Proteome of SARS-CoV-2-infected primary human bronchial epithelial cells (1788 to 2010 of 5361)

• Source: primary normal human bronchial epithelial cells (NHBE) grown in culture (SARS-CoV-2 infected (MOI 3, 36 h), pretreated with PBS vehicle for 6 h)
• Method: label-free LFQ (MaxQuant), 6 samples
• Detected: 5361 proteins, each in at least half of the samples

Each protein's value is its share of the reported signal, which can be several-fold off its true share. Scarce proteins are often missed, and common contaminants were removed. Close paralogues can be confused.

1788. UNC45A, Protein unc-45 homolog A  48 ppm
1789. ABCF2, ATP-binding cassette sub-family F member 2  48 ppm
1790. DDX46, Probable ATP-dependent RNA helicase DDX46  48 ppm
1791. FN3KRP, Ketosamine-3-kinase  48 ppm
1792. SRGAP2, SLIT-ROBO Rho GTPase-activating protein 2  47 ppm
1793. DOCK7, Dedicator of cytokinesis protein 7  47 ppm
1794. SDF2, Stromal cell-derived factor 2  47 ppm
1795. WASF2, Actin-binding protein WASF2  47 ppm
1796. HSDL2, Hydroxysteroid dehydrogenase-like protein 2  47 ppm
1797. FBXL18, F-box/LRR-repeat protein 18  47 ppm
1798. ERH, Enhancer of rudimentary homolog  47 ppm
1799. PTPA, Serine/threonine-protein phosphatase 2A activator  47 ppm
1800. DUSP3, Dual specificity protein phosphatase 3  47 ppm
1801. ILVBL, 2-hydroxyacyl-CoA lyase 2  47 ppm
1802. PAIP1, Polyadenylate-binding protein-interacting protein 1  47 ppm
1803. PARD3, Partitioning defective 3 homolog  47 ppm
1804. RAB25, Ras-related protein Rab-25  47 ppm
1805. SH3PXD2A, SH3 and PX domain-containing protein 2A  47 ppm
1806. ASAH1, Acid ceramidase  47 ppm
1807. IGFBP7, Insulin-like growth factor-binding protein 7  47 ppm
1808. SNCG, Gamma-synuclein  47 ppm
1809. KPNA1, Importin subunit alpha-5  47 ppm
1810. STX7, Syntaxin-7  47 ppm
1811. COL12A1, Collagen alpha-1(XII) chain  47 ppm
1812. PRKACB, cAMP-dependent protein kinase catalytic subunit beta  47 ppm
1813. APOL2, Apolipoprotein L2  47 ppm
1814. PTRHD1, Putative peptidyl-tRNA hydrolase PTRHD1  47 ppm
1815. ALDH9A1, 4-trimethylaminobutyraldehyde dehydrogenase  47 ppm
1816. TCIRG1, V-type proton ATPase 116 kDa subunit a 3  47 ppm
1817. DERA, Deoxyribose-phosphate aldolase  47 ppm
1818. SORD, Sorbitol dehydrogenase  47 ppm
1819. MBNL1, Muscleblind-like protein 1  46 ppm
1820. NHLRC2, NHL repeat-containing protein 2  46 ppm
1821. SEC11A, Signal peptidase complex catalytic subunit SEC11A  46 ppm
1822. TMEM41B, Transmembrane protein 41B  46 ppm
1823. TCERG1, Transcription elongation regulator 1  46 ppm
1824. CASP3, Caspase-3  46 ppm
1825. YTHDF3, YTH domain-containing family protein 3  46 ppm
1826. RAB31, Ras-related protein Rab-31  46 ppm
1827. PEX19, Peroxisomal biogenesis factor 19  46 ppm
1828. STT3B, Dolichyl-diphosphooligosaccharide--protein glycosyltransferase subunit STT3B  46 ppm
1829. DYNLRB1, Dynein light chain roadblock-type 1  46 ppm
1830. VAV2, Guanine nucleotide exchange factor VAV2  46 ppm
1831. CUL1, Cullin-1  46 ppm
1832. UBA3, NEDD8-activating enzyme E1 catalytic subunit  46 ppm
1833. MYBBP1A, Myb-binding protein 1A  46 ppm
1834. AFG3L2, Mitochondrial inner membrane m-AAA protease component AFG3L2  46 ppm
1835. ESRP1, Epithelial splicing regulatory protein 1  46 ppm
1836. SURF4, Surfeit locus protein 4  46 ppm
1837. CHMP1B, Charged multivesicular body protein 1b  46 ppm
1838. SLC38A2, Sodium-coupled neutral amino acid symporter 2  46 ppm
1839. CDH13, Cadherin-13  46 ppm
1840. PCK2, Phosphoenolpyruvate carboxykinase [GTP], mitochondrial  46 ppm
1841. ISG20, Interferon-stimulated gene 20 kDa protein  46 ppm
1842. RRAS2, Ras-related protein R-Ras2  45 ppm
1843. CNBP, CCHC-type zinc finger nucleic acid binding protein  45 ppm
1844. UCHL5, Ubiquitin carboxyl-terminal hydrolase isozyme L5  45 ppm
1845. GCLM, Glutamate--cysteine ligase regulatory subunit  45 ppm
1846. CPD, Carboxypeptidase D  45 ppm
1847. MMGT1, ER membrane protein complex subunit 5  45 ppm
1848. TSG101, Tumor susceptibility gene 101 protein  45 ppm
1849. U2SURP, U2 snRNP-associated SURP motif-containing protein  45 ppm
1850. RECQL, ATP-dependent DNA helicase Q1  45 ppm
1851. RPS6KA3, Ribosomal protein S6 kinase alpha-3  45 ppm
1852. CEP170B, Centrosomal protein of 170 kDa protein B  45 ppm
1853. CUL3, Cullin-3  45 ppm
1854. UBA2, SUMO-activating enzyme subunit 2  45 ppm
1855. SARNP, SAP domain-containing ribonucleoprotein  45 ppm
1856. DDI2, Protein DDI1 homolog 2  45 ppm
1857. WASL, Actin nucleation-promoting factor WASL  45 ppm
1858. NLN, Neurolysin, mitochondrial  45 ppm
1859. CLPP, ATP-dependent Clp protease proteolytic subunit, mitochondrial  45 ppm
1860. ACP1, Low molecular weight phosphotyrosine protein phosphatase  45 ppm
1861. SHTN1, Shootin-1  45 ppm
1862. LEMD3, Inner nuclear membrane protein Man1  45 ppm
1863. CASK, Peripheral plasma membrane protein CASK  45 ppm
1864. PDCD11, Protein RRP5 homolog  45 ppm
1865. ATP13A1, Endoplasmic reticulum transmembrane helix translocase  45 ppm
1866. GNPNAT1, Glucosamine 6-phosphate N-acetyltransferase  45 ppm
1867. AKT1, RAC-alpha serine/threonine-protein kinase  45 ppm
1868. TCOF1, Treacle protein  45 ppm
1869. TACC2, Transforming acidic coiled-coil-containing protein 2  44 ppm
1870. COPG2, Coatomer subunit gamma-2  44 ppm
1871. CTSA, Lysosomal protective protein  44 ppm
1872. PTGR1, Prostaglandin reductase 1  44 ppm
1873. SRSF9, Serine/arginine-rich splicing factor 9  44 ppm
1874. STOML2, Stomatin-like protein 2, mitochondrial  44 ppm
1875. TPD52, Tumor protein D52  44 ppm
1876. ITCH, E3 ubiquitin-protein ligase Itchy homolog  44 ppm
1877. DBT, Lipoamide acyltransferase component of branched-chain alpha-keto acid dehydrogenase complex, mitochondrial  44 ppm
1878. FILIP1L, Filamin A-interacting protein 1-like  44 ppm
1879. PRKRA, Interferon-inducible double-stranded RNA-dependent protein kinase activator A  44 ppm
1880. U2AF1, Splicing factor U2AF 35 kDa subunit  44 ppm
1881. DTYMK, Thymidylate kinase  44 ppm
1882. TSC22D2, TSC22 domain family protein 2  44 ppm
1883. PSMF1, Proteasome inhibitor PI31 subunit  44 ppm
1884. UBA5, Ubiquitin-like modifier-activating enzyme 5  44 ppm
1885. VPS13D, Intermembrane lipid transfer protein VPS13D  44 ppm
1886. MCU, Calcium uniporter protein, mitochondrial  44 ppm
1887. CHD4, Chromodomain-helicase-DNA-binding protein 4  44 ppm
1888. NUP50, Nuclear pore complex protein Nup50  44 ppm
1889. MTHFD1L, Monofunctional C1-tetrahydrofolate synthase, mitochondrial  44 ppm
1890. CLPTM1, Putative lipid scramblase CLPTM1  44 ppm
1891. NIPSNAP2, Protein NipSnap homolog 2  44 ppm
1892. GAK, Cyclin-G-associated kinase  44 ppm
1893. ROCK2, Rho-associated protein kinase 2  43 ppm
1894. TIGAR, Fructose-2,6-bisphosphatase TIGAR  43 ppm
1895. CTBP2, C-terminal-binding protein 2  43 ppm
1896. SCAMP3, Secretory carrier-associated membrane protein 3  43 ppm
1897. PURB, Transcriptional regulator protein Pur-beta  43 ppm
1898. TRAM1, Translocating chain-associated membrane protein 1  43 ppm
1899. TBCD, Tubulin-specific chaperone D  43 ppm
1900. FGD4, FYVE, RhoGEF and PH domain-containing protein 4  43 ppm
1901. ERMP1, Endoplasmic reticulum metallopeptidase 1  43 ppm
1902. BYSL, Bystin  43 ppm
1903. EPS15L1, Epidermal growth factor receptor substrate 15-like 1  43 ppm
1904. HIBCH, 3-hydroxyisobutyryl-CoA hydrolase, mitochondrial  43 ppm
1905. IST1, IST1 homolog  43 ppm
1906. CNOT1, CCR4-NOT transcription complex subunit 1  43 ppm
1907. EDC4, Enhancer of mRNA-decapping protein 4  43 ppm
1908. UFM1, Ubiquitin-fold modifier 1  43 ppm
1909. RNMT, mRNA cap guanine-N(7) methyltransferase  42 ppm
1910. TRIM21, E3 ubiquitin-protein ligase TRIM21  42 ppm
1911. SNU13, NHP2-like protein 1  42 ppm
1912. AAK1, AP2-associated protein kinase 1  42 ppm
1913. PPP1R2/PPP1R2B, Protein phosphatase inhibitor 2  42 ppm
1914. LEMD2, LEM domain-containing protein 2  42 ppm
1915. PEX14, Peroxisomal membrane protein PEX14  42 ppm
1916. NDUFA6, NADH dehydrogenase [ubiquinone] 1 alpha subcomplex subunit 6  42 ppm
1917. PLEKHA1, Pleckstrin homology domain-containing family A member 1  42 ppm
1918. SEPHS1, Selenide, water dikinase 1  42 ppm
1919. STX4, Syntaxin-4  42 ppm
1920. SQLE, Squalene monooxygenase  42 ppm
1921. NNT, NAD(P) transhydrogenase, mitochondrial  42 ppm
1922. CGN, Cingulin  42 ppm
1923. TMEM132A, Transmembrane protein 132A  42 ppm
1924. RBM39, RNA-binding protein 39  42 ppm
1925. TBC1D22A, TBC1 domain family member 22A  42 ppm
1926. NAPRT, Nicotinate phosphoribosyltransferase  42 ppm
1927. PYM1, Partner of Y14 and mago  42 ppm
1928. NHERF2, Na(+)/H(+) exchange regulatory cofactor NHE-RF2  42 ppm
1929. NDUFA13, NADH dehydrogenase [ubiquinone] 1 alpha subcomplex subunit 13  42 ppm
1930. ST14, Suppressor of tumorigenicity 14 protein  42 ppm
1931. LACTB2, Endoribonuclease LACTB2  42 ppm
1932. OXCT1, Succinyl-CoA:3-ketoacid coenzyme A transferase 1, mitochondrial  42 ppm
1933. AP3M1, AP-3 complex subunit mu-1  42 ppm
1934. TAOK1, Serine/threonine-protein kinase TAO1  42 ppm
1935. AHCYL1, S-adenosylhomocysteine hydrolase-like protein 1  42 ppm
1936. COX6A1, Cytochrome c oxidase subunit 6A1, mitochondrial  41 ppm
1937. NAV1, Neuron navigator 1  41 ppm
1938. BCAP29, B-cell receptor-associated protein 29  41 ppm
1939. DHRS1, Dehydrogenase/reductase SDR family member 1  41 ppm
1940. MTA2, Metastasis-associated protein MTA2  41 ppm
1941. FKBP5, Peptidyl-prolyl cis-trans isomerase FKBP5  41 ppm
1942. CTBP1, C-terminal-binding protein 1  41 ppm
1943. DNAJB6, DnaJ homolog subfamily B member 6  41 ppm
1944. HEBP2, Heme-binding protein 2  41 ppm
1945. EPN1, Epsin-1  41 ppm
1946. ARIH1, E3 ubiquitin-protein ligase ARIH1  41 ppm
1947. CTSZ, Cathepsin Z  41 ppm
1948. FXR2, RNA-binding protein FXR2  41 ppm
1949. MYH14, Myosin-14  41 ppm
1950. SMARCA5, SWI/SNF-related matrix-associated actin-dependent regulator of chromatin subfamily A member 5  41 ppm
1951. CDC5L, Cell division cycle 5-like protein  41 ppm
1952. SAR1B, Small COPII coat GTPase SAR1B  41 ppm
1953. GNG5, Guanine nucleotide-binding protein G(I)/G(S)/G(O) subunit gamma-5  41 ppm
1954. ATP5PD, ATP synthase peripheral stalk subunit d, mitochondrial  41 ppm
1955. ADD1, Alpha-adducin  41 ppm
1956. CHKB, Choline/ethanolamine kinase  41 ppm
1957. PEPD, Xaa-Pro dipeptidase  41 ppm
1958. MTX1, Metaxin-1  41 ppm
1959. TRIP12, E3 ubiquitin-protein ligase TRIP12  41 ppm
1960. CLDN1, Claudin-1  40 ppm
1961. SDHB, Succinate dehydrogenase [ubiquinone] iron-sulfur subunit, mitochondrial  40 ppm
1962. PNPLA6, Patatin-like phospholipase domain-containing protein 6  40 ppm
1963. AASDHPPT, L-aminoadipate-semialdehyde dehydrogenase-phosphopantetheinyl transferase  40 ppm
1964. CARM1, Histone-arginine methyltransferase CARM1  40 ppm
1965. SAMM50, Sorting and assembly machinery component 50 homolog  40 ppm
1966. ERBIN, Erbin  40 ppm
1967. SUMO1, Small ubiquitin-related modifier 1  40 ppm
1968. NCK1, SH2/SH3 adapter protein NCK1  40 ppm
1969. RHOG, Rho-related GTP-binding protein RhoG  40 ppm
1970. NECTIN4, Nectin-4  40 ppm
1971. SNRPB/SNRPN, Small nuclear ribonucleoprotein-associated proteins B and B'  40 ppm
1972. FTL, Ferritin light chain  40 ppm
1973. NUP153, Nuclear pore complex protein Nup153  40 ppm
1974. TNS4, Tensin-4  40 ppm
1975. RBM12, RNA-binding protein 12  40 ppm
1976. SNX6, Sorting nexin-6  40 ppm
1977. BAZ1A, Bromodomain adjacent to zinc finger domain protein 1A  40 ppm
1978. ITSN2, Intersectin-2  40 ppm
1979. RAD23A, UV excision repair protein RAD23 homolog A  40 ppm
1980. HMGB2, High mobility group protein B2  40 ppm
1981. ARHGEF16, Rho guanine nucleotide exchange factor 16  39 ppm
1982. BROX, BRO1 domain-containing protein BROX  39 ppm
1983. NUP43, Nucleoporin Nup43  39 ppm
1984. FDXR, NADPH:adrenodoxin oxidoreductase, mitochondrial  39 ppm
1985. CIAO1, Probable cytosolic iron-sulfur protein assembly protein CIAO1  39 ppm
1986. ACSF2, Medium-chain acyl-CoA ligase ACSF2, mitochondrial  39 ppm
1987. EPB41L5, Band 4.1-like protein 5  39 ppm
1988. IDH3G, Isocitrate dehydrogenase [NAD] subunit gamma, mitochondrial  39 ppm
1989. IGBP1, Immunoglobulin-binding protein 1  39 ppm
1990. RANBP3, Ran-binding protein 3  39 ppm
1991. CAMSAP3, Calmodulin-regulated spectrin-associated protein 3  39 ppm
1992. SERPINB7, Serpin B7  39 ppm
1993. DNAJC13, DnaJ homolog subfamily C member 13  39 ppm
1994. RNF213, E3 ubiquitin-protein ligase RNF213  39 ppm
1995. TRMT10C, tRNA methyltransferase 10 homolog C  39 ppm
1996. USP24, Ubiquitin carboxyl-terminal hydrolase 24  39 ppm
1997. KYAT3, Kynurenine--oxoglutarate transaminase 3  39 ppm
1998. STXBP1, Syntaxin-binding protein 1  39 ppm
1999. ARHGEF18, Rho guanine nucleotide exchange factor 18  39 ppm
2000. WDR26, WD repeat-containing protein 26  39 ppm
2001. POLR2A, DNA-directed RNA polymerase II subunit RPB1  39 ppm
2002. STX5, Syntaxin-5  39 ppm
2003. SDCBP2, Syntenin-2  39 ppm
2004. NUDCD1, NudC domain-containing protein 1  39 ppm
2005. DCBLD2, Discoidin, CUB and LCCL domain-containing protein 2  39 ppm
2006. DAPK3, Death-associated protein kinase 3  39 ppm
2007. YKT6, Synaptobrevin homolog YKT6  39 ppm
2008. SSRP1, FACT complex subunit SSRP1  39 ppm
2009. ERAP2, Endoplasmic reticulum aminopeptidase 2  39 ppm
2010. PLBD2, Putative phospholipase B-like 2  39 ppm